## RAB22A (Uncharacterized protein), Gallus gallus

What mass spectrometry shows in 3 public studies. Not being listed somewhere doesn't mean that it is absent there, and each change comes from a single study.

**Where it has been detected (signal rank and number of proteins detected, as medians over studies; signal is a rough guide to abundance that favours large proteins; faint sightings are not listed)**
  brain [rank 2500 of 6300 (1 study)]
  chondrogenic micromass culture [rank 3500 of 5900 (1 study)]

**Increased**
  chondrogenic micromass cultures from chicken embryonic limb bud chondroprogenitor cells; day 15 vs day 1 of chondrogenic culture: 3.5× (n=3)
  chondrogenic micromass cultures from chicken embryonic limb bud chondroprogenitor cells; day 6 vs day 1 of chondrogenic culture: 3× (n=3)

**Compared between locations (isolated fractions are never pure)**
  Gallus gallus embryo cells; migrasomes (collagen) vs cell body: 1.3× higher (n=3)